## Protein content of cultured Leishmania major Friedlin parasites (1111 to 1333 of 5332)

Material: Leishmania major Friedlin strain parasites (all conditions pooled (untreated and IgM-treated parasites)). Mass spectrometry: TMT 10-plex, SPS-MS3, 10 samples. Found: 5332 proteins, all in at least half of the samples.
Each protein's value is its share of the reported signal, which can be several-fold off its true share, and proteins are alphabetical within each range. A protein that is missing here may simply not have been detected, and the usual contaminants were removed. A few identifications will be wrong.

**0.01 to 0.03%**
LmjF.01.0470 (fatty acyl CoA syntetase 1, putative); LmjF.01.0570 (tricarboxylate carrier, putative); LmjF.02.0090 (hypothetical protein, conserved); LmjF.04.0270 (Mitochondrial 39-S ribosomal protein L47 (MRP-L47), putative); LmjF.04.0290 (Alcohol dehydrogenase GroES-like domain containing protein, putative); LmjF.04.0490 (hypothetical protein, conserved); LmjF.04.0630 (hypothetical protein, conserved); LmjF.04.0890 (hypothetical protein, conserved); LmjF.04.1190 (tRNA nucleotidyltransferase, putative); LmjF.05.0030 (ras-like small GTPases, putative); LmjF.05.0180 (dihydrolipoamide branched chain transacylase, putative); LmjF.05.0460 (GTPase, putative); LmjF.05.0640 (Ankyrin repeats (many copies)/Ankyrin repeats (3 copies), putative); LmjF.05.0920 (paraflagellar rod protein, putative).
LmjF.05.0980 (NADH-ubiquinone oxidoreductase, mitochondrial, putative); LmjF.05.1040 (stomatin-like protein); LmjF.05.1050 (hypothetical protein, unknown function); LmjF.06.1050 (protein disulfide isomerase); LmjF.06.1070 (deoxyribose-phosphate aldolase, putative); LmjF.06.1280 (protoporphyrinogen oxidase-like protein); LmjF.07.1000 (RNA binding protein-like protein); LmjF.07.1150 (N-terminal region of Chorein, a TM vesicle-mediated sorter, putative); LmjF.09.0220 (catalytic subunit of the vacuolar transporter chaperone 4, putative); LmjF.09.0740 (ubiquitin ligase, putative); LmjF.09.1110 (hypothetical protein, conserved); LmjF.09.1120 (mitochondrial RNA binding protein 2); LmjF.09.1470 (rhodanese-like domain containing protein, putative); LmjF.10.0510 (glycerol-3-phosphate dehydrogenase).
LmjF.10.1010 (nucleoside phosphorylase-like protein); LmjF.10.1250 (Protein of unknown function (DUF1861), putative); LmjF.11.0400 (tubulin-tyrsoine ligase-like protein); LmjF.11.0830 (hypothetical protein, conserved); LmjF.11.0880 (START domain containing protein, putative); LmjF.12.0350 (CCR4-NOT transcription complex subunit 2, putative); LmjF.12.0660 (ser/thr protein phosphatase, putative); LmjF.12.0755 (surface antigen protein 2, putative); LmjF.12.1050 (hypothetical protein, conserved); LmjF.12.1130 (Activating nitroreductase NTR2); LmjF.12.1140 (n-ethylmaleimide reductase-like protein); LmjF.12.1270 (arginine N-methyltransferase-like protein); LmjF.12.1300 (SET domain containing protein, putative); LmjF.13.0660 (hypothetical protein, conserved).
LmjF.13.1000 (hypothetical protein, conserved); LmjF.13.1470 (SPRY domain/HECT-domain (ubiquitin-transferase), putative); LmjF.13.1600 (hypothetical protein, conserved); LmjF.14.0240 (HIT domain containing protein, putative); LmjF.14.0260 (von Willebrand factor type A domain containing protein, putative); LmjF.14.0910 (glutathione synthetase, putative); LmjF.14.0970 (hypothetical protein, conserved); LmjF.14.1110 (kinesin K39, putative); LmjF.14.1395 (hypothetical protein, conserved); LmjF.15.0040 (Possible lysine decarboxylase, putative); LmjF.15.0250 (hypothetical protein, conserved); LmjF.15.0970 (E1-like ubiquitin-activating enzyme, putative); LmjF.16.0110 (Phosphotransferase enzyme family, putative); LmjF.16.0680 (apurinic/apyrimidinic endonuclease-redox protein).
LmjF.16.0900 (hypothetical protein, conserved); LmjF.16.1230 (hypothetical protein, conserved); LmjF.17.0280 (histone H2A variant Z); LmjF.17.0400 (Ring finger domain containing protein, putative); LmjF.17.0480 (Phenazine biosynthesis-like protein, putative); LmjF.17.0600 (P-type ATPase, putative); LmjF.17.0800 (OSM3-like kinesin, putative); LmjF.18.0080 (3-beta hydroxysteroid dehydrogenase/isomerase family, putative); LmjF.18.0830 (Periodic tryptophan protein 2 homolog, putative); LmjF.18.1090 (cAMP phosphodiesterase A, putative); LmjF.18.1130 (Ras-related protein Rab5A, putative); LmjF.18.1420 (pumilio protein 2, putative); LmjF.19.0080 (DnaJ domain containing protein, putative); LmjF.19.0190 (multiprotein-bridging factor 1, putative).
LmjF.19.0230 (Complex 1 protein (LYR family), putative); LmjF.19.0660 (DNA-directed RNA polymerases I and III subunit RPAC1, putative); LmjF.19.1550 (WD domain, G-beta repeat, putative); LmjF.20.0080 (hypothetical protein, conserved); LmjF.20.0650 (rRNA biogenesis protein-like protein); LmjF.20.0920 (AATF protein, putative); LmjF.20.1180 (calpain-like cysteine peptidase, putative); LmjF.21.0060 (WD domain, G-beta repeat, putative); LmjF.21.0125 (DNA topoisomerase 1A); LmjF.21.0190 (hypothetical protein, conserved); LmjF.21.0825 (plectin, putative); LmjF.21.1340 (ATP synthase, putative); LmjF.21.1563 (choline dehydrogenase, like protein); LmjF.21.1660 (mitochondrial structure specific endonuclease I (SSE-1), putative).
LmjF.22.0790 (translation initiation factor SUI1, putative); LmjF.22.0900 (hypothetical protein, conserved); LmjF.22.1500 (ATP-dependent DEAD/H RNA helicase, putative); LmjF.22.1600 (ser/thr protein phosphatase, putative); LmjF.22.1610 (hypothetical protein, conserved); LmjF.22.1620 (hypothetical protein, conserved); LmjF.23.0360 (NADP-dependent alcohol dehydrogenase, putative); LmjF.23.0380 (ATP-binding cassette protein subfamily G, member 5); LmjF.23.0620 (WD domain, G-beta repeat/BING4CT (NUC141) domain containing protein, putative); LmjF.23.1086 (small hydrophilic endoplasmic reticulum-associated protein (sherp)); LmjF.24.0080 (Ring finger domain containing protein, putative); LmjF.24.2030 (3-oxoacyl-(acyl-carrier protein) reductase, putative); LmjF.25.0130 (elongation factor, putative); LmjF.25.0170 (cleavage and polyadenylation specificity factor, putative).
LmjF.25.0670 (epsin, putative); LmjF.25.0715 (hypothetical protein, conserved); LmjF.25.1010 (2OG-Fe(II) oxygenase superfamily, putative); LmjF.25.1130 (cytochrome oxidase subunit VII); LmjF.25.1430 (Putative intraflagellar transport protein A1); LmjF.25.1920 (hypothetical protein, conserved); LmjF.25.2120 (eukaryotic translation initiation factor 3 subunit j); LmjF.25.2200 (parkin co-regulated protein, putative); LmjF.26.1670 (sphingolipid delta 4 desaturase, putative); LmjF.26.1860 (Present in the outer mitochondrial membrane proteome 2); LmjF.26.2700 (6-phosphogluconolactonase); LmjF.27.1020 (hypothetical protein, conserved); LmjF.27.1070 (vesicular-fusion ATPase-like protein, putative); LmjF.27.1250 (Serine-threonine kinase receptor-associated protein, putative).
LmjF.27.1460 (proteasome regulatory non-ATP-ase subunit 3, putative); LmjF.27.1680 (hypothetical protein, conserved); LmjF.27.1960 (Intraflagellar transport protein 43, putative); LmjF.27.2480 (WD-repeat protein); LmjF.28.0450 (DIS3-like exonuclease, putative); LmjF.28.0740 (hypothetical protein, conserved); LmjF.28.1220 (hypothetical protein, conserved); LmjF.28.1280 (phenylalanine-4-hydroxylase); LmjF.28.1420 (DNA polymerase kappa, putative); LmjF.28.1490 (Protein of unknown function (DUF423), putative); LmjF.28.1840 (methylthioribulose-1-phosphate dehydratase, putative); LmjF.28.1880 (Nucleolar protein 136, putative); LmjF.28.1950 (X-pro, dipeptidyl-peptidase,serine peptidase, Clan SC, family S15, putative); LmjF.28.2250 (glycosomal membrane protein-like protein).
LmjF.28.2580 (leucine-rich repeat protein, putative); LmjF.29.0030 (ribosomal protein L3-like protein); LmjF.29.0660 (flagellar radial spoke protein-like, putative); LmjF.29.0880 (ADP-ribosylation factor-like protein 3A, putative); LmjF.29.1150 (tryparedoxin 2, putative); LmjF.29.1830 (dihydrolipoamide dehydrogenase, putative); LmjF.30.0050 (MATH domain containing protein, putative); LmjF.30.0180 (2-hydroxy-3-oxopropionate reductase, putative); LmjF.30.0370 (mitogen-activated protein kinase 12, putative); LmjF.30.0480 (bystin, putative); LmjF.30.0520 (N-acetyltransferase B complex (NatB) non catalytic subunit, putative); LmjF.30.0780 (mitochondrial oligo_U binding protein TBRGG1, putative); LmjF.30.0800 (rac serine-threonine kinase, putative); LmjF.30.1010 (ubiquitin conjugation factor E4 B, putative).
LmjF.30.1200 (ubiquitin hydrolase, putative); LmjF.30.1450 (kinesin, putative); LmjF.30.2070 (Domain of unknown function (DUF814), putative); LmjF.30.2210 (endosomal trafficking protein RME-8, putative); LmjF.30.2820 (chaperonin HSP60/CNP60, putative); LmjF.30.2845 (succinate dehydrogenase subunit 3); LmjF.30.2990 (Protein of unknown function (DUF2817), putative); LmjF.30.3360 (calmodulin-related protein, putative); LmjF.30.3570 (Zinc finger CCCH domain-containing protein); LmjF.31.0230 (hypothetical protein, conserved); LmjF.31.0750 (hypothetical protein, unknown function); LmjF.31.1400 (hypothetical protein, conserved); LmjF.31.2590 (TerD domain containing protein, putative); LmjF.31.2630 (serine/threonine protein phosphatase pp1(5.9), putative).
LmjF.32.0210 (Histone chaperone Rttp106-like, putative); LmjF.32.0390 (19S proteasome non-atpase subunit 8); LmjF.32.0520 (profilin, putative); LmjF.32.0720 (hypothetical protein, conserved); LmjF.32.1580 (phosphomannose isomerase); LmjF.32.1750 (pumilio/PUF RNA binding protein 7, putative); LmjF.32.1820 (iron superoxide dismutase, putative); LmjF.32.1930 (hypothetical protein, conserved); LmjF.32.2200 (U5 small nuclear ribonucleoprotein component, putative); LmjF.32.2260 (heat shock protein Hsp20, putative); LmjF.32.3230 (dynein light intermediate chain, putative); LmjF.33.0650 (hypothetical protein, conserved); LmjF.33.1050 (hypothetical protein, conserved); LmjF.33.1330 (glutamine aminotransferase, putative).
LmjF.33.1350 (hypothetical protein, conserved); LmjF.33.1500 (hypothetical protein, conserved); LmjF.33.1710 (CAMK/CAMKL family protein kinase, putative); LmjF.33.1860 (glycosomal transporter (GAT2), putative); LmjF.33.2160 (magnesium-dependent phosphatase-1/HAD phosphatase, family IIIC, putative); LmjF.33.2510 (Mitochondrial SSU ribosomal protein, putative); LmjF.33.2730 (guide RNA associated protein 1, putative); LmjF.33.3270 (delta-12 fatty acid desaturase); LmjF.34.0110 (adenylate kinase, putative); LmjF.34.0200 (Antimony resistance marker of 58 kDa); LmjF.34.0580 (hypothetical protein, conserved); LmjF.34.0990 (p-glycoprotein); LmjF.34.1090 (dihydroxyacetonephosphate acyltransferase); LmjF.34.1250 (PTP1-interacting protein, 39 kDa, putative).
LmjF.34.1360 (Nucleoporin NUP225); LmjF.34.2050 (ATP-dependent RNA helicase, putative); LmjF.34.3040 (hypothetical protein, conserved); LmjF.34.3100 (hypothetical protein, conserved); LmjF.34.3380 (aldose 1-epimerase-like protein); LmjF.34.3980 (nucleolar protein family a member-like protein); LmjF.35.0390 (hypothetical protein, conserved); LmjF.35.0750 (proteasome activator protein pa26, putative); LmjF.35.0760 (AMP-activated protein kinase, gamma regulatory subunit); LmjF.35.0830 (NADH-dependent fumarate reductase-like protein); LmjF.35.0950 (cell cycle sequence binding phosphoprotein (RBP33), putative); LmjF.35.1760 (proteasome complex subunit Rpn13 ubiquitin receptor, putative); LmjF.35.2160 (adenine aminohydrolase); LmjF.35.2270 (ATP-dependent RNA helicase-like protein).
LmjF.35.2330 (Importin 1); LmjF.35.2380 (hypothetical protein, unknown function); LmjF.35.2770 (hypothetical protein, conserved); LmjF.35.3110 (Present in the outer mitochondrial membrane proteome 7); LmjF.35.3310 (Leucine Rich repeats (2 copies), putative); LmjF.35.4000 (MAP kinase kinase-like protein); LmjF.36.0030 (hypothetical protein, conserved); LmjF.36.0600 (ubiquitin/ribosomal protein S27a, putative); LmjF.36.0620 (hypothetical protein, conserved); LmjF.36.1380 (hypothetical protein, conserved); LmjF.36.1860 (Ribosomal protein S5, C-terminal domain containing protein, putative); LmjF.36.2320 (glucokinase); LmjF.36.2510 (Nucleoporin NUP96); LmjF.36.2880 (hypothetical protein, conserved).
LmjF.36.3120 (hypothetical protein, conserved); LmjF.36.3410 (short chain dehydrogenase-like protein); LmjF.36.3530 (polyubiquitin, putative); LmjF.36.3760 (60S ribosomal protein L10a, putative); LmjF.36.3780 (Spindle pole body protein 1, putative); LmjF.36.3810 (aminomethyltransferase, mitochondrial, putative); LmjF.36.4150 (hypothetical protein, conserved); LmjF.36.4210 (WD domain, G-beta repeat/Utp21 specific WD40 associated putative domain containing protein, putative); LmjF.36.4400 (ATP-dependent DEAD/H RNA helicase, putative); LmjF.36.5420 (branch point binding protein, putative); LmjF.36.6370 (GTPase activating protein, putative); LmjF.36.6490 (ubiquitin fusion degradation protein, putative); LmjF.36.6770 (beta adaptin, putative).